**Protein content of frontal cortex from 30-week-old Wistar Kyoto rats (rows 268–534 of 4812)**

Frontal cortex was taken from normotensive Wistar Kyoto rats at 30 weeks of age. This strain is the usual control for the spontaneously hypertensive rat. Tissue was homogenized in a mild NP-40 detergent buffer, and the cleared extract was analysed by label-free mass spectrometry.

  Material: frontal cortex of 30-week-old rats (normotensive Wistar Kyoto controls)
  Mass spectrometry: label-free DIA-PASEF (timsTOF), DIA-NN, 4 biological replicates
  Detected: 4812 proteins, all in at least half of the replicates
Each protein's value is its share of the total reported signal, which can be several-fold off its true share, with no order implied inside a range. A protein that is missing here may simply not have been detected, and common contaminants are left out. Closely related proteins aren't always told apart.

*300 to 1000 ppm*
  Similar to RIKEN cDNA 6430548M08 (6430548M08Rikl)
  RRM domain-containing protein (AABR07026797.1)
  AP2-associated protein kinase 1 (Aak1)
  Alanine--tRNA ligase, cytoplasmic (Aars1)
  Lysophosphatidylserine lipase ABHD12 (Abhd12)
  Abl interactor 1 (Abi1)
  Isoform of A0A8I5Y6A1, Actin-binding LIM protein 1 (Ablim1)
  Active breakpoint cluster region-related protein (Abr)
  Isoform of P11884, Acyl-CoA dehydrogenase family, member 10 (Acad10)
  Long-chain specific acyl-CoA dehydrogenase, mitochondrial (Acadl)
  ATP-citrate synthase (Acly)
  Actin-related protein 3 (Actr3)
  Aminoacylase-1A (Acy1a)
  ADAM metallopeptidase domain 22 (Adam22)
  Alpha-adducin (Add1)
  Adenosine kinase (Adk)
  Adenosylhomocysteinase (Ahcy)
  S-adenosylhomocysteine hydrolase-like protein 1 (Ahcyl1)
  Aldo-keto reductase family 1 member A1 (Akr1a1)
  Aldo-keto reductase family 1 member B1 (Akr1b1)
  Aldehyde dehydrogenase, mitochondrial (Aldh2)
  4-trimethylaminobutyraldehyde dehydrogenase (Aldh9a1)
  Amphiphysin (Amph)
  Annexin A5 (Anxa5)
  Isoform of A0A8I6A4J2, AP-2 complex subunit alpha (Ap2a1)
  AP-2 complex subunit alpha-2 (Ap2a2)
  Adenine phosphoribosyltransferase (Aprt)
  ADP-ribosylation factor 1 (Arf1)
  ADP-ribosylation factor 5 (Arf5)
  ADP-ribosylation factor GTPase-activating protein 1 (Arfgap1)
  Rho GDP-dissociation inhibitor 1 (Arhgdia)
  Actin-related protein 2/3 complex subunit 1A (Arpc1a)
  Actin-related protein 2/3 complex subunit 2 (Arpc2)
  Actin-related protein 2/3 complex subunit 3 (Arpc3)
  Arylsulfatase A (Arsa)
  Copper transport protein ATOX1 (Atox1)
  Sarcoplasmic/endoplasmic reticulum calcium ATPase 2 (Atp2a2)
  Plasma membrane calcium-transporting ATPase 4 (Atp2b4)
  ATP synthase F(1) complex subunit epsilon, mitochondrial (Atp5f1e)
  ATP synthase F(0) complex subunit f, mitochondrial (Atp5mf)
  ATP synthase F(0) complex subunit g, mitochondrial (Atp5mg)
  ATP synthase peripheral stalk subunit F6, mitochondrial (Atp5pf)
  Isoform of F7FFW7, V-type proton ATPase subunit (Atp6v0d1)
  V-type proton ATPase subunit C 1 (Atp6v1c1)
  V-type proton ATPase subunit D (Atp6v1d)
  V-type proton ATPase subunit E 1 (Atp6v1e1)
  V-type proton ATPase subunit F (Atp6v1f)
  Isoform of Q8R2H0, V-type proton ATPase subunit G (Atp6v1g2)
  Branched-chain-amino-acid aminotransferase, cytosolic (Bcat1)
  Isoform of A0A8I6AHQ8, Biliverdin reductase B (Blvrb)
  Cell adhesion molecule 1 (Cadm1)
  Cell adhesion molecule 3 (Cadm3)
  Cell adhesion molecule 4 (Cadm4)
  Calcium-dependent secretion activator 1 (Cadps)
  Calcium/calmodulin-dependent protein kinase type II subunit beta (Camk2b)
  Calcium/calmodulin-dependent protein kinase kinase 1 (Camkk1)
  Calcium/calmodulin-dependent protein kinase kinase 2 (Camkk2)
  CaM kinase-like vesicle-associated protein (Camkv)
  Cullin-associated NEDD8-dissociated protein 1 (Cand1)
  Calnexin (Canx)
  Adenylyl cyclase-associated protein 1 (Cap1)
  Caprin-1 (Caprin1)
  F-actin-capping protein subunit alpha-2 (Capza2)
  F-actin-capping protein subunit beta (Capzb)
  Carbonyl reductase [NADPH] 3 (Cbr3)
  T-complex protein 1 subunit epsilon (Cct5)
  Chaperonin containing TCP1 subunit 6A (Cct6a)
  T-complex protein 1 subunit eta (Cct7)
  T-complex protein 1 subunit theta (Cct8)
  Cofilin 2 (Cfl2)
  Clathrin light chain A (Clta)
  UMP-CMP kinase (Cmpk1)
  Cytosolic non-specific dipeptidase (Cndp2)
  COP9 signalosome complex subunit 2 (Cops2)
  Cytochrome c oxidase subunit 5A, mitochondrial (Cox5a)
  Cytochrome c oxidase subunit 5B, mitochondrial (Cox5b)
  Isoform of P80430, Cytochrome c oxidase subunit (Cox6b1)
  Cytochrome c oxidase subunit 7A2, mitochondrial (Cox7a2)
  Isoform of A0A8I6AAY1, Cytochrome c oxidase subunit 7A2 like (Cox7a2l)
  Cysteine and glycine-rich protein 1 (Csrp1)
  C-terminal-binding protein 1 (Ctbp1)
  Cytoplasmic FMR1-interacting protein (Cyfip2)
  Dynactin subunit 2 (Dctn2)
  N(G),N(G)-dimethylarginine dimethylaminohydrolase 1 (Ddah1)
  Diacylglycerol kinase iota (Dgki)
  Dihydrolipoyllysine-residue acetyltransferase component of pyruvate dehydrogenase complex, mitochondrial (Dlat)
  Dihydrolipoyllysine-residue succinyltransferase component of 2-oxoglutarate dehydrogenase complex, mitochondrial (Dlst)
  Dmx-like 2 (Dmxl2)
  A-type potassium channel modulatory protein DPP6 (Dpp6)
  Dihydropyrimidinase-related protein 3 (Dpysl3)
  Dihydropyrimidinase-related protein 5 (Dpysl5)
  D-aminoacyl-tRNA deacylase (Dtd1)
  Dual specificity protein phosphatase (Dusp3)
  Cytoplasmic dynein 1 light intermediate chain 1 (Dync1li1)
  Dynein light chain 2, cytoplasmic (Dynll2)
  Elongation factor 1-alpha 1 (Eef1a1)
  EF-hand domain-containing protein D2 (Efhd2)
  Eukaryotic initiation factor 4A-II (Eif4a2)
  S-formylglutathione hydrolase (Esd)
  Electron transfer flavoprotein subunit beta (Etfb)
  Ezrin (Ezr)
  Fatty acid-binding protein, heart (Fabp3)
  Fatty acid-binding protein 5 (Fabp5)
  Oxaloacetate tautomerase Fahd2a, mitochondrial (Fahd2a)
  Fatty acid synthase (Fasn)
  Fumarate hydratase, mitochondrial (Fh)
  Peptidyl-prolyl cis-trans isomerase FKBP1A (Fkbp1a)
  Ferritin light chain 1 (Ftl1/Ripor2)
  G3BP stress granule assembly factor 2 (G3bp2)
  Isoform of P56571, Glutamine amidotransferase like class 1 domain containing 3A (Gatd3a)
  1,4-alpha-glucan branching enzyme (Gbe1)
  Glial fibrillary acidic protein (Gfap)
  Glyoxalase domain-containing protein 4 (Glod4)
  Guanine nucleotide-binding protein G(i) subunit alpha-1 (Gnai1)
  Guanine nucleotide-binding protein G(I)/G(S)/G(T) subunit beta-2 (Gnb2)
  Guanine nucleotide-binding protein subunit beta-5 (Gnb5)
  Isoform of G3V6P8, Guanine nucleotide-binding protein subunit gamma (Gng12)
  Glycerol-3-phosphate dehydrogenase [NAD(+)], cytoplasmic (Gpd1)
  Neuronal membrane glycoprotein M6-a (Gpm6a)
  Beta-adrenergic receptor kinase 1 (Grk2)
  Glutathione S-transferase Mu 1 (Gstm1)
  Glutathione S-transferase P (Gstp1)
  Hyaluronan and proteoglycan link protein 4 (Hapln4)
  Adenosine 5'-monophosphoramidase HINT1 (Hint1)
  Heterogeneous nuclear ribonucleoproteins A2/B1 (Hnrnpa2b1)
  Heterogeneous nuclear ribonucleoprotein D0 (Hnrnpd)
  Heterogeneous nuclear ribonucleoprotein H2 (Hnrnph2)
  Heterogeneous nuclear ribonucleoprotein K (Hnrnpk)
  Heterogeneous nuclear ribonucleoprotein U (Hnrnpu)
  Neuron-specific calcium-binding protein hippocalcin (Hpca)
  Heat shock 70 kDa protein 4 (Hspa4)
  Stress-70 protein, mitochondrial (Hspa9)
  Heat shock protein 105 kDa (Hsph1)
  Isocitrate dehydrogenase [NADP], mitochondrial (Idh2)
  MICOS complex subunit Mic60 (Immt)
  Kinesin heavy chain isoform 5C (Kif5c)
  Importin subunit beta-1 (Kpnb1)
  LanC lantibiotic synthetase component C-like 2 (Bacterial) (Lancl2)
  Cytosol aminopeptidase (Lap3)
  LIM and SH3 domain protein 1 (Lasp1)
  Protein lin-7 homolog A (Lin7a)
  Prolow-density lipoprotein receptor-related protein 1 (Lrp1)
  Amine oxidase [flavin-containing] B (Maob)
  Dual specificity mitogen-activated protein kinase kinase 1 (Map2k1)
  Mitogen-activated protein kinase 3 (Mapk3)
  Microtubule-associated protein tau (Mapt)
  Myristoylated alanine-rich C-kinase substrate (Marcks)
  MAGUK p55 subfamily member 2 (Mpp2)
  Myosin-10 (Myh10)
  Alpha-soluble NSF attachment protein (Napa)
  Neurocan core protein (Ncan)
  Neurochondrin (Ncdn)
  Protein NDRG3 (Ndrg3)
  NADH dehydrogenase [ubiquinone] 1 alpha subcomplex subunit 2 (Ndufa2)
  NADH dehydrogenase [ubiquinone] 1 beta subcomplex subunit 10 (Ndufb10)
  NADH dehydrogenase [ubiquinone] 1 subunit C2 (Ndufc2)
  NADH-ubiquinone oxidoreductase 75 kDa subunit, mitochondrial (Ndufs1)
  NADH dehydrogenase [ubiquinone] iron-sulfur protein 2, mitochondrial (Ndufs2)
  Isoform of D3ZG43, NADH dehydrogenase [ubiquinone] iron-sulfur protein 3, mitochondrial (Ndufs3)
  NADH dehydrogenase [ubiquinone] flavoprotein 1, mitochondrial (Ndufv1)
  Ubiquitin-like protein NEDD8 (Nedd8)
  Aminopeptidase (Npepps)
  Neuronal cell adhesion molecule (Nrcam)
  BDNF/NT-3 growth factors receptor (Ntrk2)
  Ornithine aminotransferase, mitochondrial (Oat)
  Succinyl-CoA:3-ketoacid coenzyme A transferase 1, mitochondrial (Oxct1)
  Protein disulfide-isomerase (P4hb)
  Polyadenylate-binding protein 1 (Pabpc1)
  Platelet-activating factor acetylhydrolase IB subunit alpha (Pafah1b1)
  Pyruvate carboxylase, mitochondrial (Pc)
  Programmed cell death protein 6 (Pdcd6)
  cGMP-dependent 3',5'-cyclic phosphodiesterase (Pde2a)
  Chronophin (Pdxp)
  ATP-dependent 6-phosphofructokinase, muscle type (Pfkm)
  Profilin-2 (Pfn2)
  Phosphoglucomutase-1 (Pgm1)
  D-3-phosphoglycerate dehydrogenase (Phgdh)
  Isoform of A0A8I6GJ67, Peptidyl-prolyl cis-trans isomerase (Pin1)
  1-phosphatidylinositol 4,5-bisphosphate phosphodiesterase beta-1 (Plcb1)
  Plexin A4 (Plxna4)
  Liprin-alpha-3 (Ppfia3)
  Peptidyl-prolyl cis-trans isomerase B (Ppib)
  Serine/threonine-protein phosphatase PP1-beta catalytic subunit (Ppp1cb)
  Serine/threonine-protein phosphatase 2A catalytic subunit beta isoform (Ppp2cb)
  Serine/threonine-protein phosphatase 2A 55 kDa regulatory subunit B alpha isoform (Ppp2r2a)
  Palmitoyl-protein thioesterase 1 (Ppt1)
  Thioredoxin-dependent peroxide reductase, mitochondrial (Prdx3)
  Peroxiredoxin-4 (Prdx4)
  cAMP-dependent protein kinase catalytic subunit beta (Prkacb)
  cAMP-dependent protein kinase type I-alpha regulatory subunit (Prkar1a)
  Protein kinase C epsilon type (Prkce)
  Protein kinase C gamma type (Prkcg)
  Phosphoribosyl pyrophosphate synthase-associated protein 2 (Prpsap2)
  Phosphoserine aminotransferase (Psat1)
  Proteasome subunit alpha type-3 (Psma3)
  Proteasome subunit alpha type-6 (Psma6)
  26S proteasome regulatory subunit 4 (Psmc1)
  Proteasome 26S subunit, ATPase 6 (Psmc6)
  Prostaglandin E synthase 3 (Ptges3)
  Parvalbumin alpha (Pvalb)
  Dihydropteridine reductase (Qdpr)
  Ras-related protein Rab-14 (Rab14)
  Ras-related protein Rab-1B (Rab1b)
  Small ribosomal subunit protein RACK1 (Rack1)
  Ras-related protein Ral-A (Rala)
  GTP-binding nuclear protein Ran (Ran)
  Regulator of G-protein signaling 7 (Rgs7)
  Transforming protein RhoA (Rhoa)
  Rho-related GTP-binding protein RhoB (Rhob)
  Aminopeptidase B (Rnpep)
  Rabphilin-3A (Rph3a)
  Large ribosomal subunit protein uL1 (Rpl10a)
  Large ribosomal subunit protein uL18 (Rpl5)
  Small ribosomal subunit protein uS10 (Rps20)
  Small ribosomal subunit protein eS21 (Rps21)
  Small ribosomal subunit protein uS12 (Rps23)
  Small ribosomal subunit protein eS1 (Rps3a)
  RNA-splicing ligase RtcB homolog (Rtcb)
  Reticulon-1 (Rtn1)
  Saccharopine dehydrogenase-like oxidoreductase (Sccpdh)
  Sodium channel protein type 2 subunit alpha (Scn2a)
  Secernin-1 (Scrn1)
  Succinate dehydrogenase [ubiquinone] flavoprotein subunit, mitochondrial (Sdha)
  Succinate dehydrogenase [ubiquinone] iron-sulfur subunit, mitochondrial (Sdhb)
  Septin-11 (Septin11)
  Septin-4 (Septin4)
  Isoform of A0A8I6AA08, Septin (Septin6)
  Septin-8 (Septin8)
  Isoform of A0A8I6GFD8, Splicing factor proline and glutamine rich (Sfpq)
  Endophilin-B1 (Sh3glb1)
  Endophilin-B2 (Sh3glb2)
  Electrogenic aspartate/glutamate antiporter SLC25A12, mitochondrial (Slc25a12)
  Mitochondrial glutamate carrier 1 (Slc25a22)
  Probable proton-coupled zinc antiporter SLC30A3 (Slc30a3)
  Sodium-driven chloride bicarbonate exchanger (Slc4a10)
  Sodium/calcium exchanger 2 (Slc8a2)
  Small ArfGAP 1 (Smap1)
  Isoform of A0A8I5Y9M9, Sorcin (Sri)
  Hsc70-interacting protein (St13)
  Isoform of B5DF55, Signal transducing adaptor molecule (Stam)
  Succinate--CoA ligase (Sucla2)
  Sulfotransferase 4A1 (Sult4a1)
  Synaptic vesicle glycoprotein 2A (Sv2a)
  Synaptic vesicle glycoprotein 2B (Sv2b)
  Heterogeneous nuclear ribonucleoprotein Q (Syncrip)
  Synaptogyrin-1 (Syngr1)
  Synaptoporin (Synpr)
  Transgelin-3 (Tagln3)
  Mitochondrial import inner membrane translocase subunit Tim21 (Timm21)
  Isoform of A1L1L9, Transmembrane protein 65 (Tmem65)
  Toll-interacting protein (Tollip)
  Mitochondrial import receptor subunit TOM70 (Tomm70)
  Tropomyosin alpha-1 chain (Tpm1)
  Translationally-controlled tumor protein (Tpt1)
  Protein tweety homolog 1 (Ttyh1)
  Thioredoxin-like protein 1 (Txnl1)
  Ubiquitin-like modifier-activating enzyme 1 (Uba1)
  Ubiquitin-conjugating enzyme E2 N (Ube2n)
  Cytochrome b-c1 complex subunit Rieske, mitochondrial (Uqcrfs1)
  Cytochrome b-c1 complex subunit 6, mitochondrial (Uqcrh)
  Vesicle-associated membrane protein 2 (Vamp2)
  Vesicle-associated membrane protein-associated protein B (Vapb)
  Transitional endoplasmic reticulum ATPase (Vcp)
  Non-selective voltage-gated ion channel VDAC2 (Vdac2)
  Tryptophan--tRNA ligase, cytoplasmic (Wars1)
  14-3-3 protein eta (Ywhah)
  14-3-3 protein theta (Ywhaq)